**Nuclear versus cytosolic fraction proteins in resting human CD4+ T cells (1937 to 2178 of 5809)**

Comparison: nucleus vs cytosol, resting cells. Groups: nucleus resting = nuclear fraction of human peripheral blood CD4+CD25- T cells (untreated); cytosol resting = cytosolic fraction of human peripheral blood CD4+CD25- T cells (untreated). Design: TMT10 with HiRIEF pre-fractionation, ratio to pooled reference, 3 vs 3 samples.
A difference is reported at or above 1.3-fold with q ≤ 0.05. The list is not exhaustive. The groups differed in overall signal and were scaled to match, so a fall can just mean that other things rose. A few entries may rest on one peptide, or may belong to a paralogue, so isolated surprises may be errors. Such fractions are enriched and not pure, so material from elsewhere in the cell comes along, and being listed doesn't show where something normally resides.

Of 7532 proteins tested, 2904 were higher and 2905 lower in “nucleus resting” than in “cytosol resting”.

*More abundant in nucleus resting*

| Symbol | Protein id | Protein name | Fold change | q |
| --- | --- | --- | --- | --- |
| NABP1 | Q96AH0 | SOSS complex subunit B2 | 3.9x | 0.004 |
| STRN4 | Q9NRL3 | Striatin-4 | 3.9x | 0.002 |
| CLPTM1 | O96005 | Putative lipid scramblase CLPTM1 | 3.9x | 0.001 |
| RBM42 | Q9BTD8 | RNA-binding protein 42 | 3.9x | 0.001 |
| CERS6 | Q6ZMG9 | Ceramide synthase 6 | 3.9x | 0.002 |
| CTSW | P56202 | Cathepsin W | 3.9x | 0.0007 |
| MPHOSPH10 | O00566 | U3 small nucleolar ribonucleoprotein protein MPP10 | 3.9x | 0.001 |
| INTS14 | Q96SY0 | Integrator complex subunit 14 | 3.9x | 0.0004 |
| FAM76B | ENSP00000441168.1 | family with sequence similarity 76 member B | 3.9x | 0.0003 |
| SLC37A4 | ENSP00000475241.2 | solute carrier family 37 member 4 | 3.9x | 0.01 |
| BRPF3 | Q9ULD4 | Bromodomain and PHD finger-containing protein 3 | 3.9x | 0.007 |
| CDK10 | ENSP00000457055.1 | cyclin dependent kinase 10 | 3.9x | 0.002 |
| MDN1 | Q9NU22 | Midasin | 3.9x | 0.0003 |
| NPM1 | ENSP00000429485.1 | nucleophosmin (nucleolar phosphoprotein B23, numatrin) | 3.9x | 0.002 |
| ZNF629 | Q9UEG4 | Zinc finger protein 629 | 3.9x | 0.0008 |
| NFYC | Q13952 | Nuclear transcription factor Y subunit gamma | 3.9x | 0.0007 |
| RBM4B | Q9BQ04 | RNA-binding protein 4B | 3.9x | 0.0007 |
| NCBP1 | Q09161 | Nuclear cap-binding protein subunit 1 | 3.9x | 0.0004 |
| MTA2 | O94776 | Metastasis-associated protein MTA2 | 3.8x | 0.0006 |
| PHF6 | Q8IWS0 | PHD finger protein 6 | 3.8x | 0.0004 |
| KMT5C | ENSP00000486397.1 | lysine methyltransferase 5C | 3.8x | 0.007 |
| TCF12 | ENSP00000453876.1 | transcription factor 12 | 3.8x | 0.01 |
| DUSP11 | O75319 | RNA/RNP complex-1-interacting phosphatase | 3.8x | 0.0009 |
| INTS11 | Q5TA45 | Integrator complex subunit 11 | 3.8x | 0.0005 |
| U2AF2 | P26368 | Splicing factor U2AF 65 kDa subunit | 3.8x | 0.0006 |
| PLPP6 | Q8IY26 | Polyisoprenoid diphosphate/phosphate phosphohydrolase PLPP6 | 3.8x | 0.004 |
| CERS5 | ENSP00000369536.4 | ceramide synthase 5 | 3.8x | 0.001 |
| TIMM13 | Q9Y5L4 | Mitochondrial import inner membrane translocase subunit Tim13 | 3.8x | 0.001 |
| NXF1 | Q9UBU9 | Nuclear RNA export factor 1 | 3.8x | 0.0009 |
| SF3B6 | Q9Y3B4 | Splicing factor 3B subunit 6 | 3.8x | 0.0005 |
| CSTF2 | P33240 | Cleavage stimulation factor subunit 2 | 3.8x | 0.0007 |
| CORO7-PAM16 | ENSP00000460885.1 | CORO7-PAM16 readthrough | 3.8x | 0.001 |
| GZMM | ENSP00000476255.2 | granzyme M | 3.8x | 0.0005 |
| MPDU1 | ENSP00000464524.1 | mannose-P-dolichol utilization defect 1 | 3.8x | 0.003 |
| CCDC127 | Q96BQ5 | Coiled-coil domain-containing protein 127 | 3.8x | 0.0004 |
| KRCC1 | Q9NPI7 | Lysine-rich coiled-coil protein 1 | 3.8x | 0.0008 |
| NFYB | ENSP00000448250.1 | nuclear transcription factor Y subunit beta | 3.8x | 0.001 |
| SNRPD3 | P62318 | Small nuclear ribonucleoprotein Sm D3 | 3.8x | 0.0004 |
| SLC18B1 | Q6NT16 | MFS-type transporter SLC18B1 | 3.8x | 0.003 |
| CCNT2 | O60583 | Cyclin-T2 | 3.8x | 0.0004 |
| KAT6B | Q8WYB5 | Histone acetyltransferase KAT6B | 3.8x | 0.006 |
| WFS1 | O76024 | Wolframin | 3.8x | 0.0004 |
| SPIN3 | Q5JUX0 | Spindlin-3 | 3.8x | 0.0004 |
| POLR2B | ENSP00000391452.2 | polymerase (RNA) II subunit B | 3.8x | 0.0008 |
| PHF5A | Q7RTV0 | PHD finger-like domain-containing protein 5A | 3.8x | 0.0004 |
| HMG20A | Q9NP66 | High mobility group protein 20A | 3.8x | 0.005 |
| MED12 | Q93074 | Mediator of RNA polymerase II transcription subunit 12 | 3.8x | 0.0006 |
| DPF2 | Q92785 | Zinc finger protein ubi-d4 | 3.8x | 0.0004 |
| DEK | ENSP00000380414.3 | DEK proto-oncogene | 3.8x | 0.0008 |
| CHD1 | ENSP00000284049.3 | chromodomain helicase DNA binding protein 1 | 3.8x | 0.0004 |
| CYCS | ENSP00000416479.1 | cytochrome c, somatic | 3.7x | 0.0006 |
| ISG20L2 | Q9H9L3 | Interferon-stimulated 20 kDa exonuclease-like 2 | 3.7x | 0.001 |
| ADD1 | P35611 | Alpha-adducin | 3.7x | 0.001 |
| ZFP64 | Q9NTW7 | Zinc finger protein 64 | 3.7x | 0.001 |
| CREM | Q03060 | cAMP-responsive element modulator | 3.7x | 0.004 |
| MTA3 | ENSP00000385241.1 | metastasis associated 1 family member 3 | 3.7x | 0.005 |
| CD46 | P15529 | Membrane cofactor protein | 3.7x | 0.0005 |
| ZNF134 | P52741 | Zinc finger protein 134 | 3.7x | 0.0007 |
| PARS2 | Q7L3T8 | Probable proline--tRNA ligase, mitochondrial | 3.7x | 0.0006 |
| SLC8B1 | ENSP00000448758.1 | solute carrier family 8 member B1 | 3.7x | 0.003 |
| EXOG | Q9Y2C4 | Nuclease EXOG, mitochondrial | 3.7x | 0.001 |
| BRMS1L | Q5PSV4 | Breast cancer metastasis-suppressor 1-like protein | 3.7x | 0.002 |
| FBXO11 | ENSP00000392272.1 | F-box protein 11 | 3.7x | 0.009 |
| TMEM209 | Q96SK2 | Transmembrane protein 209 | 3.7x | 0.03 |
| PHF1 | ENSP00000434347.1 | PHD finger protein 1 | 3.7x | 0.002 |
| MMTAG2 | Q9BU76 | Multiple myeloma tumor-associated protein 2 | 3.7x | 0.0008 |
| MTFMT | Q96DP5 | Methionyl-tRNA formyltransferase, mitochondrial | 3.7x | 0.0006 |
| CELF2 | O95319 | CUGBP Elav-like family member 2 | 3.7x | 0.003 |
| POLR2E | ENSP00000215587.7 | polymerase (RNA) II subunit E | 3.7x | 0.001 |
| IMP4 | ENSP00000409371.1 | IMP4 homolog, U3 small nucleolar ribonucleoprotein | 3.7x | 0.001 |
| WRAP53 | Q9BUR4 | Telomerase Cajal body protein 1 | 3.7x | 0.002 |
| SENP1 | Q9P0U3 | Sentrin-specific protease 1 | 3.7x | 0.007 |
| THOC3 | Q96J01 | THO complex subunit 3 | 3.7x | 0.003 |
| SIPA1L1 | O43166 | Signal-induced proliferation-associated 1-like protein 1 | 3.7x | 0.001 |
| PRKDC | P78527 | DNA-dependent protein kinase catalytic subunit | 3.7x | 0.0004 |
| ETFRF1 | Q6IPR1 | Electron transfer flavoprotein regulatory factor 1 | 3.7x | 0.003 |
| TOMM22 | Q9NS69 | Mitochondrial import receptor subunit TOM22 homolog | 3.7x | 0.0005 |
| MED21 | Q13503 | Mediator of RNA polymerase II transcription subunit 21 | 3.7x | 0.0008 |
| MORC2 | Q9Y6X9 | ATPase MORC2 | 3.7x | 0.0006 |
| ENSP00000386951.2 | ENSP00000386951.2 |  | 3.7x | 0.0008 |
| YEATS4 | O95619 | YEATS domain-containing protein 4 | 3.7x | 0.001 |
| NOP16 | Q9Y3C1 | Nucleolar protein 16 | 3.7x | 0.0004 |
| TMEM208 | Q9BTX3 | Transmembrane protein 208 | 3.7x | 0.004 |
| PYHIN1 | Q6K0P9 | Pyrin and HIN domain-containing protein 1 | 3.7x | 0.001 |
| DUT | P33316 | Deoxyuridine 5'-triphosphate nucleotidohydrolase, mitochondrial | 3.7x | 0.002 |
| FAM234A | Q9H0X4 | Protein FAM234A | 3.7x | 0.001 |
| POLR2I | P36954 | DNA-directed RNA polymerase II subunit RPB9 | 3.7x | 0.003 |
| SUPV3L1 | Q8IYB8 | ATP-dependent RNA helicase SUPV3L1, mitochondrial | 3.7x | 0.0005 |
| TRMT61B | Q9BVS5 | tRNA (adenine(58)-N(1))-methyltransferase, mitochondrial | 3.7x | 0.0005 |
| MED4 | Q9NPJ6 | Mediator of RNA polymerase II transcription subunit 4 | 3.7x | 0.0009 |
| TMEM11 | P17152 | Transmembrane protein 11, mitochondrial | 3.7x | 0.003 |
| HS2ST1 | Q7LGA3 | Heparan sulfate 2-O-sulfotransferase 1 | 3.7x | 0.0003 |
| UTP23 | Q9BRU9 | rRNA-processing protein UTP23 homolog | 3.7x | 0.0004 |
| TRIM27 | P14373 | Zinc finger protein RFP | 3.7x | 0.0006 |
| POLR2C | P19387 | DNA-directed RNA polymerase II subunit RPB3 | 3.7x | 0.0008 |
| CISD3 | P0C7P0 | CDGSH iron-sulfur domain-containing protein 3, mitochondrial | 3.7x | 0.001 |
| SMARCD1 | Q96GM5 | SWI/SNF-related matrix-associated actin-dependent regulator of chromatin subfamily D member 1 | 3.7x | 0.0005 |
| SFMBT1 | Q9UHJ3 | Scm-like with four MBT domains protein 1 | 3.7x | 0.002 |
| SAMD1 | ENSP00000431971.2 | sterile alpha motif domain containing 1 | 3.7x | 0.002 |
| SGPL1 | O95470 | Sphingosine-1-phosphate lyase 1 | 3.7x | 0.0004 |
| RBM27 | Q9P2N5 | RNA-binding protein 27 | 3.7x | 0.0007 |
| C1QBP | Q07021 | Complement component 1 Q subcomponent-binding protein, mitochondrial | 3.7x | 0.0005 |
| FAM241A | Q8N8J7 | Uncharacterized protein FAM241A | 3.7x | 0.003 |
| ZRSR2 | Q15696 | U2 small nuclear ribonucleoprotein auxiliary factor 35 kDa subunit-related protein 2 | 3.7x | 0.003 |
| KRT18 | P05783 | Keratin, type I cytoskeletal 18 | 3.6x | 0.002 |
| ORC2 | Q13416 | Origin recognition complex subunit 2 | 3.6x | 0.0006 |
| SF3B3 | Q15393 | Splicing factor 3B subunit 3 | 3.6x | 0.0005 |
| DDX17 | Q92841 | Probable ATP-dependent RNA helicase DDX17 | 3.6x | 0.001 |
| DHCR7 | Q9UBM7 | 7-dehydrocholesterol reductase | 3.6x | 0.001 |
| PINX1 | Q96BK5 | PIN2/TERF1-interacting telomerase inhibitor 1 | 3.6x | 0.0008 |
| RBM39 | Q14498 | RNA-binding protein 39 | 3.6x | 0.002 |
| JCHAIN | ENSP00000427112.1 | joining chain of multimeric IgA and IgM | 3.6x | 0.002 |
| CCDC137 | Q6PK04 | Coiled-coil domain-containing protein 137 | 3.6x | 0.0005 |
| CCNT1 | O60563 | Cyclin-T1 | 3.6x | 0.0006 |
| SMARCD2 | ENSP00000225742.9 | SWI/SNF related, matrix associated, actin dependent regulator of chromatin, subfamily d, member 2 | 3.6x | 0.0006 |
| NPM1 | P06748 | Nucleophosmin | 3.6x | 0.0006 |
| MRPS11 | P82912 | Small ribosomal subunit protein uS11m | 3.6x | 0.001 |
| JMJD1C | Q15652 | Probable JmjC domain-containing histone demethylation protein 2C | 3.6x | 0.002 |
| S100A16 | Q96FQ6 | Protein S100-A16 | 3.6x | 0.002 |
| TAF8 | Q7Z7C8 | Transcription initiation factor TFIID subunit 8 | 3.6x | 0.001 |
| HNRNPM | ENSP00000470635.1 | heterogeneous nuclear ribonucleoprotein M | 3.6x | 0.0009 |

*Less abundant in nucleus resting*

| Gene name | Accession | Description | Fold change | q |
| --- | --- | --- | --- | --- |
| PPP4R1 | Q8TF05 | Serine/threonine-protein phosphatase 4 regulatory subunit 1 | 3.8x | 0.0008 |
| MYL12A | P19105 | Myosin regulatory light chain 12A | 3.8x | 0.0003 |
| TRAPPC3 | O43617 | Trafficking protein particle complex subunit 3 | 3.8x | 0.0004 |
| PPCS | Q9HAB8 | Phosphopantothenate--cysteine ligase | 3.8x | 0.0006 |
| TUBA4B | Q9H853 | Tubulin-like protein alpha-4B | 3.8x | 0.0005 |
| LASP1 | Q14847 | LIM and SH3 domain protein 1 | 3.8x | 0.0003 |
| TAB2 | Q9NYJ8 | TGF-beta-activated kinase 1 and MAP3K7-binding protein 2 | 3.8x | 0.0003 |
| NPC2 | ENSP00000412103.2 | NPC intracellular cholesterol transporter 2 | 3.8x | 0.0006 |
| BLMH | Q13867 | Bleomycin hydrolase | 3.8x | 0.0008 |
| PPIP5K1 | ENSP00000308773.10 | diphosphoinositol pentakisphosphate kinase 1 | 3.8x | 0.007 |
| USP15 | Q9Y4E8 | Ubiquitin carboxyl-terminal hydrolase 15 | 3.8x | 0.001 |
| GNL1 | P36915 | Guanine nucleotide-binding protein-like 1 | 3.8x | 0.0003 |
| VPS26A | O75436 | Vacuolar protein sorting-associated protein 26A | 3.8x | 0.0004 |
| CALCOCO1 | Q9P1Z2 | Calcium-binding and coiled-coil domain-containing protein 1 | 3.8x | 0.0003 |
| TBC1D24 | Q9ULP9 | TBC1 domain family member 24 | 3.8x | 0.0004 |
| CCNDBP1 | O95273 | Cyclin-D1-binding protein 1 | 3.8x | 0.007 |
| PLAA | Q9Y263 | Phospholipase A-2-activating protein | 3.8x | 0.0003 |
| DYNC1I2 | Q13409 | Cytoplasmic dynein 1 intermediate chain 2 | 3.8x | 0.0003 |
| CDK3 | ENSP00000466237.1 | cyclin dependent kinase 3 | 3.8x | 0.0008 |
| USP47 | Q96K76 | Ubiquitin carboxyl-terminal hydrolase 47 | 3.8x | 0.0003 |
| NUDT1 | P36639 | Oxidized purine nucleoside triphosphate hydrolase | 3.8x | 0.0004 |
| EPPK1 | ENSP00000456124.2 | epiplakin 1 | 3.8x | 0.0005 |
| CTBS | Q01459 | Di-N-acetylchitobiase | 3.8x | 0.0005 |
| SNX16 | ENSP00000430038.1 | sorting nexin 16 | 3.8x | 0.0007 |
| PLCB2 | Q00722 | 1-phosphatidylinositol 4,5-bisphosphate phosphodiesterase beta-2 | 3.8x | 0.0003 |
| CHUK | O15111 | Inhibitor of nuclear factor kappa-B kinase subunit alpha | 3.8x | 0.0004 |
| ARMT1 | Q9H993 | Damage-control phosphatase ARMT1 | 3.8x | 0.0003 |
| PSMA1 | P25786 | Proteasome subunit alpha type-1 | 3.8x | 0.0004 |
| PFDN1 | ENSP00000428707.1 | prefoldin subunit 1 | 3.8x | 0.002 |
| RNF25 | Q96BH1 | E3 ubiquitin-protein ligase RNF25 | 3.8x | 0.0003 |
| MAGED2 | Q9UNF1 | Melanoma-associated antigen D2 | 3.8x | 0.0004 |
| PSMB3 | P49720 | Proteasome subunit beta type-3 | 3.8x | 0.003 |
| CTSB | P07858 | Cathepsin B | 3.8x | 0.0003 |
| AAK1 | ENSP00000485350.1 | AP2 associated kinase 1 | 3.8x | 0.0005 |
| NAGK | Q9UJ70 | N-acetyl-D-glucosamine kinase | 3.8x | 0.0006 |
| HPCAL1 | P37235 | Hippocalcin-like protein 1 | 3.8x | 0.0004 |
| VPS18 | Q9P253 | Vacuolar protein sorting-associated protein 18 homolog | 3.8x | 0.0004 |
| BPGM | P07738 | Bisphosphoglycerate mutase | 3.8x | 0.0007 |
| CHMP7 | Q8WUX9 | Charged multivesicular body protein 7 | 3.8x | 0.0005 |
| DFFA | O00273 | DNA fragmentation factor subunit alpha | 3.8x | 0.0003 |
| LRRC57 | Q8N9N7 | Leucine-rich repeat-containing protein 57 | 3.8x | 0.0004 |
| CACYBP | Q9HB71 | Calcyclin-binding protein | 3.8x | 0.0003 |
| CUL5 | Q93034 | Cullin-5 | 3.8x | 0.0004 |
| FCSK | Q8N0W3 | L-fucose kinase | 3.8x | 0.0003 |
| CFAP36 | Q96G28 | Cilia- and flagella-associated protein 36 | 3.8x | 0.0003 |
| MYO1F | ENSP00000344871.6 | myosin IF | 3.8x | 0.0003 |
| TSNAX | Q99598 | Translin-associated protein X | 3.8x | 0.0003 |
| WDR1 | ENSP00000371890.2 | WD repeat domain 1 | 3.8x | 0.0004 |
| UPP1 | Q16831 | Uridine phosphorylase 1 | 3.8x | 0.0004 |
| CARD8 | Q9Y2G2 | Caspase recruitment domain-containing protein 8 | 3.8x | 0.003 |
| ARSA | P15289 | Arylsulfatase A | 3.8x | 0.0007 |
| AK5 | Q9Y6K8 | Adenylate kinase isoenzyme 5 | 3.8x | 0.003 |
| TECPR1 | Q7Z6L1 | Tectonin beta-propeller repeat-containing protein 1 | 3.8x | 0.0003 |
| AP1S2 | P56377 | AP-1 complex subunit sigma-2 | 3.8x | 0.0003 |
| HECTD1 | Q9ULT8 | E3 ubiquitin-protein ligase HECTD1 | 3.7x | 0.0004 |
| TTC1 | Q99614 | Tetratricopeptide repeat protein 1 | 3.7x | 0.0003 |
| SRA1 | Q9HD15 | Steroid receptor RNA activator 1 | 3.7x | 0.0005 |
| CSDE1 | O75534 | Cold shock domain-containing protein E1 | 3.7x | 0.0004 |
| TTPAL | Q9BTX7 | Alpha-tocopherol transfer protein-like | 3.7x | 0.003 |
| ENAH | Q8N8S7 | Protein enabled homolog | 3.7x | 0.0003 |
| UBXN1 | Q04323 | UBX domain-containing protein 1 | 3.7x | 0.001 |
| TRAPPC13 | A5PLN9 | Trafficking protein particle complex subunit 13 | 3.7x | 0.0008 |
| CASP9 | P55211 | Caspase-9 | 3.7x | 0.003 |
| RCSD1 | Q6JBY9 | CapZ-interacting protein | 3.7x | 0.0009 |
| PPP3CB | P16298 | Serine/threonine-protein phosphatase 2B catalytic subunit beta isoform | 3.7x | 0.001 |
| AACS | Q86V21 | Acetoacetyl-CoA synthetase | 3.7x | 0.001 |
| RPS11 | P62280 | Small ribosomal subunit protein uS17 | 3.7x | 0.0003 |
| RNASEL | Q05823 | 2-5A-dependent ribonuclease | 3.7x | 0.0003 |
| PMVK | Q15126 | Phosphomevalonate kinase | 3.7x | 0.001 |
| PFKL | P17858 | ATP-dependent 6-phosphofructokinase, liver type | 3.7x | 0.0004 |
| VPS33A | Q96AX1 | Vacuolar protein sorting-associated protein 33A | 3.7x | 0.0003 |
| TFG | Q92734 | Protein TFG | 3.7x | 0.0004 |
| NPEPL1 | Q8NDH3 | Probable aminopeptidase NPEPL1 | 3.7x | 0.0004 |
| IREB2 | P48200 | Iron-responsive element-binding protein 2 | 3.7x | 0.0007 |
| UBE2K | P61086 | Ubiquitin-conjugating enzyme E2 K | 3.7x | 0.0003 |
| RACK1 | P63244 | Small ribosomal subunit protein RACK1 | 3.7x | 0.0004 |
| UBE2E3 | ENSP00000473345.1 | ubiquitin conjugating enzyme E2 E3 | 3.7x | 0.002 |
| GM2A | P17900 | Ganglioside GM2 activator | 3.7x | 0.0008 |
| TARS1 | P26639 | Threonine--tRNA ligase 1, cytoplasmic | 3.7x | 0.0003 |
| ATP6V1D | Q9Y5K8 | V-type proton ATPase subunit D | 3.7x | 0.0004 |
| ABI2 | ENSP00000408898.1 | abl interactor 2 | 3.7x | 0.0008 |
| UBA2 | Q9UBT2 | SUMO-activating enzyme subunit 2 | 3.7x | 0.0003 |
| AKR1A1 | P14550 | Aldo-keto reductase family 1 member A1 | 3.7x | 0.0003 |
| IQGAP2 | Q13576 | Ras GTPase-activating-like protein IQGAP2 | 3.7x | 0.0003 |
| WBP2 | ENSP00000467583.1 | WW domain binding protein 2 | 3.7x | 0.002 |
| BRAF | ENSP00000288602.6 | B-Raf proto-oncogene, serine/threonine kinase | 3.7x | 0.005 |
| RNPEPL1 | Q9HAU8 | Aminopeptidase RNPEPL1 | 3.7x | 0.003 |
| PGGHG | Q32M88 | Protein-glucosylgalactosylhydroxylysine glucosidase | 3.7x | 0.0003 |
| EIF3B | P55884 | Eukaryotic translation initiation factor 3 subunit B | 3.7x | 0.0003 |
| IFIT5 | Q13325 | Interferon-induced protein with tetratricopeptide repeats 5 | 3.7x | 0.0003 |
| KLC4 | Q9NSK0 | Kinesin light chain 4 | 3.7x | 0.0004 |
| MTMR12 | Q9C0I1 | Myotubularin-related protein 12 | 3.7x | 0.0004 |
| BPNT1 | O95861 | 3'(2'),5'-bisphosphate nucleotidase 1 | 3.7x | 0.006 |
| GRK2 | P25098 | Beta-adrenergic receptor kinase 1 | 3.7x | 0.0003 |
| HSPH1 | Q92598 | Heat shock protein 105 kDa | 3.7x | 0.0003 |
| TBCK | Q8TEA7 | TBC domain-containing protein kinase-like protein | 3.7x | 0.0004 |
| HSPBP1 | Q9NZL4 | Hsp70-binding protein 1 | 3.7x | 0.0004 |
| CARMIL1 | Q5VZK9 | F-actin-uncapping protein LRRC16A | 3.7x | 0.0003 |
| PRKCI | P41743 | Protein kinase C iota type | 3.7x | 0.0003 |
| DYNC1LI2 | O43237 | Cytoplasmic dynein 1 light intermediate chain 2 | 3.7x | 0.0003 |
| FAM160A2 | ENSP00000431773.1 | family with sequence similarity 160 member A2 | 3.7x | 0.008 |
| GALM | Q96C23 | Galactose mutarotase | 3.7x | 0.0004 |
| ENSA | O43768 | Alpha-endosulfine | 3.7x | 0.0008 |
| PSMD3 | O43242 | 26S proteasome non-ATPase regulatory subunit 3 | 3.7x | 0.0003 |
| YDJC | A8MPS7 | Carbohydrate deacetylase | 3.7x | 0.003 |
| DNAAF2 | Q9NVR5 | Protein kintoun | 3.7x | 0.002 |
| CIAO2B | Q9Y3D0 | Cytosolic iron-sulfur assembly component 2B | 3.7x | 0.003 |
| PEPD | P12955 | Xaa-Pro dipeptidase | 3.7x | 0.0003 |
| TTC39B | ENSP00000370231.4 | tetratricopeptide repeat domain 39B | 3.7x | 0.0007 |
| OGFR | Q9NZT2 | Opioid growth factor receptor | 3.7x | 0.0003 |
| BZW1 | Q7L1Q6 | eIF5-mimic protein 2 | 3.7x | 0.0004 |
| CORO1A | P31146 | Coronin-1A | 3.7x | 0.0009 |
| SULT1A1 | P50225 | Sulfotransferase 1A1 | 3.7x | 0.02 |
| PTPN6 | P29350 | Tyrosine-protein phosphatase non-receptor type 6 | 3.7x | 0.0004 |
| STIP1 | P31948 | Stress-induced-phosphoprotein 1 | 3.7x | 0.0003 |
| MEAK7 | Q6P9B6 | MTOR-associated protein MEAK7 | 3.7x | 0.0004 |
| SAAL1 | Q96ER3 | Protein SAAL1 | 3.7x | 0.0008 |
| CHURC1-FNTB | ENSP00000447121.2 | CHURC1-FNTB readthrough | 3.7x | 0.0006 |
| WNK1 | Q9H4A3 | Serine/threonine-protein kinase WNK1 | 3.7x | 0.0005 |
| TBK1 | Q9UHD2 | Serine/threonine-protein kinase TBK1 | 3.6x | 0.0003 |
| MYL6 | P60660 | Myosin light polypeptide 6 | 3.6x | 0.0003 |